== Diaph3 Protein diaphanous homolog 3 in Rattus norvegicus ==

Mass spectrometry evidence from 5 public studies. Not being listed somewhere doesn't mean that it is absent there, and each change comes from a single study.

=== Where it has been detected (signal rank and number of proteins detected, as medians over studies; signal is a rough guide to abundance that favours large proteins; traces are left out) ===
• astrocytes — no. 1400 of 3700 (1 study)
• cultured neuronal cells — no. 3100 of 6300 (1 study)
• heart primordium — no. 4000 of 7200 (1 study)
• INS-1E cells — no. 4900 of 10000 (1 study)
• primitive heart tube — no. 4400 of 7100 (1 study)

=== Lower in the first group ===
• 1 day of differentiation vs undifferentiated myoblasts — membrane-enriched fraction of rat L6 myoblast cell line differentiated into myotubes — 1.6x (n=3)
• 3 days of differentiation vs undifferentiated myoblasts — membrane-enriched fraction of rat L6 myoblast cell line differentiated into myotubes — 2.7x (n=3)
• 7-day myotubes vs undifferentiated myoblasts — membrane-enriched fraction of rat L6 myoblast cell line differentiated into myotubes — 3.2x (n=3)

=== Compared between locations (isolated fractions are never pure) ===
• cytoplasm vs total lysate — Rattus norvegicus INS-1E cells — 2.3x lower (n=3)
• nucleus vs total lysate — Rattus norvegicus INS-1E cells — 1.7x lower (n=3)